ATP5L Sus scrofa ATP synthase, H+ transporting, mitochondrial Fo complex, subunit G (ATP5L), nuclear gene encoding mitochondrial protein, mRNA., Sus scrofa [ENSSSCP00000023926]

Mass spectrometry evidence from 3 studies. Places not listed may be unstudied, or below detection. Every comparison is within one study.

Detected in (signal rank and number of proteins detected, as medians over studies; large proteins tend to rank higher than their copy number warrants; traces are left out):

- right ventricle [#120 of 5000 (1 study)]
- left atrium [#130 of 5200 (1 study)]
- left ventricle [#130 of 5000 (1 study)]
- right atrium [#140 of 5200 (1 study)]
- peripheral blood mononuclear cells [#1200 of 2800 (1 study)]
- granulosa cells [#2200 of 4300 (1 study)]